# Pseudomonas putida PP_1779, Lipopolysaccharide ABC export system, ATP-binding protein [Q88LZ7]

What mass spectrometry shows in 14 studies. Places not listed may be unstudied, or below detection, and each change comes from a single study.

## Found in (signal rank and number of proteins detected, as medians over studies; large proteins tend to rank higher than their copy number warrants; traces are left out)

  cultured cells; rank 1100 of 2000 (14 studies, middle half 780 to 1300)

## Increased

  Pseudomonas putida KT2440 wild-type cells carrying plasmid pTE518 | 1 g/L isoprenol vs glucose | 2.7x (n=2)

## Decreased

  Pseudomonas putida KT2440 wild-type strain cultures | acetate vs glucose as carbon source | 2.1x (n=3)
  Pseudomonas putida KT2440 engineered strain 2595 | 24 h vs 8 h in deepwell plates | 2.2x (n=3)
  Pseudomonas putida KT2440 engineered strain 2595 | 48 h vs 8 h in deepwell plates | 4.8x (n=3)